## MATN4 – Matrilin 4, Equus caballus

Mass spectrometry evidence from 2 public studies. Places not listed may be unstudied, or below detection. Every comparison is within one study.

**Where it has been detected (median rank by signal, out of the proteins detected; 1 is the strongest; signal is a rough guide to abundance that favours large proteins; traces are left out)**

articular cartilage | no. 110 of 3000 (1 study)
deep digital flexor tendon | no. 390 of 3900 (1 study)
superficial digital flexor tendon | no. 750 of 4600 (1 study)
common digital extensor tendon | no. 1200 of 3800 (1 study)

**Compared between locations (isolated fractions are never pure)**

deep digital flexor tendon vs common digital extensor tendon, in Equus caballus: 2.6x higher (n=19)